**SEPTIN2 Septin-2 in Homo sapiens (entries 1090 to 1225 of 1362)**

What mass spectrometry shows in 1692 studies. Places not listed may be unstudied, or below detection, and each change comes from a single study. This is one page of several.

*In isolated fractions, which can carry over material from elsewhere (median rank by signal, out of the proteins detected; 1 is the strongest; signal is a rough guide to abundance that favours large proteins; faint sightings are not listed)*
- H1975 cells, culture medium — rank 340 of 1200 (1 study)
- OVCAR-8 cells, cell surface — rank 360 of 1300 (1 study)
- vascular smooth muscle cells, extracellular vesicles — rank 610 of 3900 (1 study)
- blood plasma, extracellular vesicles — rank 460 of 2100 (2 studies, 420 to 500)
- BxPC-3 cells, culture medium — rank 500 of 2600 (1 study)
- 16HBE14o- cells, microvesicles — rank 610 of 3800 (1 study)
- fibroblasts, mitochondria — rank 480 of 2300 (1 study)
- breast fibroblasts, extracellular vesicles — rank 340 of 1100 (1 study)
- primary NK cells, extracellular vesicles — rank 420 of 1700 (1 study)
- Caco-2 cells, culture medium — rank 470 of 2200 (1 study)
- PNT2 cells, membranes — rank 560 of 3000 (1 study)
- MCF-7 cells, extracellular vesicles — rank 470 of 2100 (3 studies, 200 to 650)
- angular gyrus, sarkosyl-insoluble fraction — rank 890 of 7500 (1 study)
- lung, insoluble fraction — rank 380 of 1400 (1 study)
- HL-60 cells, SMA-resistant membranes — rank 390 of 1400 (1 study)
- H2228 cells, culture medium — rank 380 of 1300 (1 study)
- PC-3 cells, extracellular vesicles — rank 630 of 3600 (1 study)
- 16HBE14o- cells, microvesicles (Homo sapiens with Mycobacteroides abscessus) — rank 720 of 4500 (1 study)
- SUIT-2 cells, culture medium — rank 460 of 1900 (1 study)
- MDA-MB-468 cells, culture medium — rank 520 of 2400 (1 study)
- breast cancer cell lines, culture medium — rank 410 of 1500 (1 study)
- induced pluripotent stem cells, culture medium — rank 430 of 1600 (1 study)
- PANC-1 cells, culture medium — rank 510 of 2200 (2 studies, 470 to 550)
- MIA PaCa-2 cells, culture medium — rank 560 of 2600 (2 studies, 440 to 660)
- LAPC-4 cells, extracellular vesicles — rank 830 of 5600 (1 study)
- PLB-985 cells, extracellular vesicles — rank 430 of 1500 (1 study)
- K562 cells, lysosomes — rank 680 of 3700 (1 study)
- HEK293T cells, FUS droplets — rank 550 of 2400 (1 study)
- SW480 cells, culture medium — rank 680 of 3700 (2 studies, 470 to 880)
- PLB-985 cells, extracellular vesicles (Homo sapiens with Aspergillus fumigatus) — rank 450 of 1500 (1 study)
- ARPE-19 cells, early endosomes — rank 580 of 2600 (1 study)
- MDA-MB-231 cells, cytosol — rank 750 of 4200 (1 study)
- OMM2.5 cells, extracellular vesicles — rank 460 of 1600 (1 study)
- RPE1 cells, DNA-protein cross-links — rank 540 of 2200 (1 study)
- induced pluripotent stem cells, mitochondria-enriched membranes — rank 680 of 3300 (1 study)
- RKO cells, culture medium — rank 560 of 2200 (1 study)
- HNSCC cell lines, culture medium — rank 660 of 3000 (1 study)
- K562 cells, NP-40-soluble fraction — rank 890 of 5400 (1 study)
- MIA PaCa-2 cells, membranes — rank 580 of 2300 (1 study)
- MDA-MB-231 cells, membranes — rank 810 of 4300 (1 study)
- Jurkat cells, extracellular vesicles — rank 790 of 4100 (2 studies, 660 to 930)
- MDA-MB-231 cells, culture medium — rank 660 of 2800 (2 studies, 640 to 690)
- HEK293 cells, soluble fraction — rank 830 of 4300 (1 study)
- seminal plasma, extracellular vesicles — rank 600 of 2200 (1 study)
- HEK293T cells, extracellular vesicles — rank 590 of 2100 (3 studies, 580 to 650)
- NCI-H358 tumoroids, extracellular matrix extract — rank 650 of 2500 (1 study)
- HCT116 cells, cytoplasm — rank 710 of 3000 (2 studies, 680 to 740)
- IMR-90 cells, insoluble fraction — rank 1100 of 7300 (1 study)
- K562 cells, lysosomal insoluble fraction — rank 790 of 3600 (1 study)
- HEK293T cells, mitochondria — rank 700 of 2800 (1 study)
- A549 cells, early endosomes (Homo sapiens with Influenza A virus) — rank 1200 of 7400 (1 study)
- stem cells from human exfoliated deciduous teeth, culture medium — rank 630 of 2100 (1 study)
- DOK cells, migrasomes — rank 660 of 2300 (1 study)
- amniotic fluid, extracellular vesicles — rank 890 of 4100 (2 studies, 720 to 1100)
- umbilical vein endothelial cells, mitochondria — rank 760 of 2900 (1 study)
- HEK293 cells, cytosol — rank 850 of 3500 (1 study)
- K562 cells, mitochondria — rank 840 of 3100 (1 study)
- myoblasts, membranes — rank 840 of 3000 (1 study)
- liver, microsomes — rank 950 of 3800 (1 study)
- HEK293F cells, cytosol — rank 830 of 2900 (1 study)
- H1299 cells, nuclear inclusions — rank 920 of 3300 (1 study)
- retina, lysis buffer extract — rank 1100 of 4400 (1 study)
- retinal pigment epithelium, mitochondria-enriched fraction — rank 1000 of 4100 (1 study)
- PC-3 cells, membranes — rank 1100 of 4600 (1 study)
- fibroblasts, cytosol — rank 1300 of 6100 (1 study)
- A549 cells, late endosomes (Homo sapiens with Influenza A virus) — rank 1500 of 7200 (1 study)
- bronchial epithelial cells, mucus — rank 1100 of 4000 (1 study)
- fibroblasts, cytosol (Homo sapiens with Murine respirovirus) — rank 1300 of 5900 (1 study)
- BEAS-2B cells, cytoplasm — rank 1100 of 3800 (1 study)
- colorectal cancer organoids, culture medium — rank 1100 of 3700 (1 study)
- RPE1 cells, chromatin — rank 1300 of 4600 (1 study)
- HEK293T cells, microsomes — rank 1600 of 6400 (1 study)

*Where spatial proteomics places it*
- plasma membrane (UniProt gives cytoplasm and cytoskeleton) — MRC-5 cells, fibroblasts, HFFF2 cells, U2OS cells, HEK293 cells, iNeurons

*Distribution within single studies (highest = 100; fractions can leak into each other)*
- autonomic ganglia cancer cell lines 100, kidney cancer cell lines 84, biliary tract cancer cell lines 69, soft tissue cancer cell lines 68, down to upper aerodigestive tract cancer cell lines 42
- neural progenitor cells 100, induced pluripotent stem cells 49, cortical neurons 40
- hepatic stellate cells 100, liver sinusoidal endothelial cells 64, Kupffer cells 25, hepatocytes 17
- foreskin fibroblasts 100, embryoid bodies 54, induced pluripotent stem cells 40
- adipose-derived mesenchymal stromal cells extracellular vesicles 100, dermal fibroblasts extracellular vesicles 64, adipose-derived mesenchymal stromal cells culture medium 5
- KG-1a cells 100, KG-1 cells 75, SET-2 cells 67, MV4-11 cells 66, down to OCI-AML3 cells 23
- RPMI-7951 cells 100, G-361 cells 99, SK-MEL-3 cells 70, SK-MEL-1 cells 66, down to A375 cells 48
- KYSE-270 cells 100, SU.86.86 cells 91, TT cells 78, COR-L24 cells 46
- foreskin fibroblasts 100, 2102Ep cells 43, embryonic stem cells 41
- medial ganglionic eminence 100, lateral ganglionic eminence 92, dorsal subventricular zone 90, cerebellar white matter 80, down to cerebral cortex 28
- iPSC-derived endothelial cells 100, HUVEC 81, induced pluripotent stem cells 39
- SK-N-AS cells 100, CAL-33 cells 60, Jurkat cells 47, HEK293T cells 46
- SNU-387 cells 100, SNU-182 cells 78, HLF cells 61, Hep3B cells 57, down to HuH-1 cells 26
- SW1990 cells 100, PANC-1 cells 68, AsPC-1 cells 53, Panc 10.05 cells 51, down to MIA PaCa-2 cells 32
- SNU-387 cells 100, SNU-182 cells 77, HLF cells 60, PH5CH-LTm cells 58, down to HuH-1 cells 26
- GIN31 cells 100, GIN8 cells 46, GIN28 cells 39, astrocytes 29
- pancreatic stellate cells 100, PANC-1 and stellate cell co-culture 46, PANC-1 cells 35
- CaOV3 cells 100, JHOC-5 cells 89, KURAMOCHI cells 86, IGROV1 cells 76, down to NIH:OVCAR-3 cells 47
- bone marrow reticulocytes 100, reticulocytes 97
- gastric tumor stroma 100, gastric tumor tissue immune cells 59, gastric tumor tissue 48
- fractions of neural stem cells: cytosol 100, whole 86, nucleus 41
- MDA-MB-231 cells mitochondria 100, MCF-12F cells mitochondria 51, T47D cells mitochondria 41
- fractions of MDA-MB-231 cells: large extracellular vesicles 100, small extracellular vesicles 53, motile vesicles 51, blebbisomes 45

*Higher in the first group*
- brain tissue from human donors | c9+FTLD-TDP vs healthy control | 1.5x (n=10)
- human Calu-3 cells | SARS-CoV-2 infection (24 h) vs mock | 1.5x (n=3)
- human cerebral organoids derived from stem cells | day 25 vs day 0 of differentiation | 1.4x (n=4)
- human cerebral organoids derived from stem cells | day 43 vs day 0 of differentiation | 1.7x (n=4)
- human cerebral organoids derived from stem cells | day 70 vs day 0 of differentiation | 1.7x (n=4)
- human cerebral organoids derived from stem cells | day 120 vs day 0 of differentiation | 2.1x (n=4)
- human CHLA-10 Ewing sarcoma cells with doxycycline-inducible EWSR1-FLI1 shRNA | doxycycline-induced EWSR1-FLI1 knockdown vs untreated | 1.5x (n=3)
- human CHLA-25 Ewing sarcoma cells with doxycycline-inducible EWSR1-ERG shRNA | doxycycline-induced EWSR1-ERG knockdown vs untreated | 1.7x (n=3)
- human neocortex-derived neuroepithelial stem cell cultures | 120 days of differentiation vs undifferentiated stem cells | 1.5x (n=2)
- embryoid bodies differentiated from human hi12 iPSCs vs human hi12 induced pluripotent stem cells | embryoid bodies vs iPSCs | 1.3x (n=3)
- embryoid bodies differentiated from human HS980 embryonic stem cells vs human HS980 embryonic stem cells | embryoid body differentiation vs undifferentiated stem cells | 1.3x (n=3)
- esophageal biopsies from humans | Barrett's esophagus vs normal esophagus | 1.8x (n=5)
- urea-soluble insoluble fraction of human HEK293 cells transfected with huntingtin exon 1 constructs | Httex1 72Q-GFP vs GFP alone | 56x (n=3)
- human HEK293 cells | MRPS27 knockout vs wild type | 1.5x (n=4)
- human HEK293T cells | MG132 vs DMSO in cysteine-free medium | 1.8x (n=4)
- CD34-positive hematopoietic stem cells from mobilized peripheral blood of healthy donors, expanded in vitro | 14 days on 3D PDMS scaffolds vs day 0 | 1.8x (n=4)
- human induced pluripotent stem cells undergoing hepatogenic differentiation | day 12 of hepatogenic differentiation vs day 0 undifferentiated | 2.3x (n=4)
- human induced pluripotent stem cells undergoing hepatogenic differentiation | day 12 of HC3X differentiation vs day 0 undifferentiated | 1.8x (n=4)
- human induced pluripotent stem cells undergoing hepatogenic differentiation | day 20 of HC3X differentiation vs day 0 undifferentiated | 2x (n=4)
- induced hepatocytes differentiated from human iPSCs in culture vs human induced pluripotent stem cells | induced hepatocytes vs iPSCs, both control | 2.5x (n=5)
- H9 human embryonic stem cells differentiating into induced neurons by NGN2 induction | day 8 vs day 0 of neuronal differentiation | 1.4x (n=2)
- H9 human embryonic stem cells differentiating into induced neurons by NGN2 induction | day 10 vs day 0 of neuronal differentiation | 1.6x (n=2)
- H9 human embryonic stem cells differentiating into induced neurons by NGN2 induction | day 12 vs day 0 of neuronal differentiation | 1.6x (n=2)
- human iPSC-derived endothelial cells vs human induced pluripotent stem cells | iPSC-derived endothelial cells (day 21) vs undifferentiated iPSCs | 2.7x (n=3)
- human induced pluripotent stem cells differentiated into keratinocytes in culture | day 17 of differentiation vs day 0 | 1.6x (n=5)
- human KOLF2.1J iPSCs differentiated into neurons in culture | day 7 of neuronal differentiation vs undifferentiated iPSCs | 1.6x (n=5)
- human KOLF2.1J iPSCs differentiated into neurons in culture | day 10 of neuronal differentiation vs undifferentiated iPSCs | 1.6x (n=5)
- human Ff-I01 iPSCs differentiated into hepatocyte-like cells in 2D culture | day 13 of differentiation vs day 0 iPSCs | 1.3x (n=3)
- human Ff-I01 iPSCs differentiated into hepatocyte-like cells in 2D culture | day 17 of differentiation vs day 0 iPSCs | 2.1x (n=2)
- human Ff-I01 iPSCs differentiated into hepatocyte-like cells in 2D culture | day 21 of differentiation vs day 0 iPSCs | 2.1x (n=3)
- kidney organoids differentiated from human induced pluripotent stem cells | day 34 vs day 22 of differentiation | 1.7x (n=3)
- RIPA-soluble protein fraction of human liver tissue | severe alcohol-related hepatitis vs healthy liver | 2.3x (n=11)
- RIPA-soluble protein fraction of human liver tissue | alcohol-related cirrhosis vs healthy liver | 1.9x (n=11)
- airway cells laser-microdissected from human lung tissue sections | fibrotic uninvolved airways vs non-fibrotic control airways | 2.3x (n=6)
- airway cells laser-microdissected from human lung tissue sections | fibrotic honeycomb airways vs non-fibrotic control airways | 2.3x (n=6)
- neural progenitor cells differentiated from human induced pluripotent stem cells vs human induced pluripotent stem cells | neural progenitor cells vs pluripotent stem cells | 2x (n=6)
- 3D neural stem cell spheroids derived from human SBAD2 iPSCs by neural induction vs human SBAD2 induced pluripotent stem cells | day 21 neural stem cells vs day 0 iPSCs | 1.8x (n=5)
- formalin-fixed paraffin-embedded pancreas tissue from people | pancreatic ductal adenocarcinoma vs normal | 1.9x (n=9)
- human ReNcell neural stem cells differentiated into neurons | day 3 vs day 0 of neuronal induction, 2D culture | 1.5x (n=2)
- human ReNcell neural stem cells differentiated into neurons | day 8 vs day 0 of neuronal induction, 2D culture | 2x (n=2)